== EER5, Enhanced ethylene response protein 5 in Arabidopsis thaliana ==

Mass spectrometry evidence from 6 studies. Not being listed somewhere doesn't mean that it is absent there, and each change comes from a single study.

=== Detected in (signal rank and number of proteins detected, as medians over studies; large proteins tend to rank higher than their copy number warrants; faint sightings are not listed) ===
* root — #3900 of 7100 (2 studies, 3500 to 4200)
* whole plant — #6900 of 10000 (1 study)

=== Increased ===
* imbibed (48 h) vs after-ripened seeds, monosomal fraction, in seeds of Arabidopsis thaliana accession Cvi-0: 3.3-fold (n=3)
* nitrogen starvation vs control with nitrogen, in atg5 knockout, in Arabidopsis thaliana plants: 2.8-fold (n=4)

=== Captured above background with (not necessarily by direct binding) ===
* CHR4 pull-down vs YFP alone, in GFP-trap pull-downs from nuclei of Arabidopsis thaliana shoot tissue: 5.6-fold (n=3)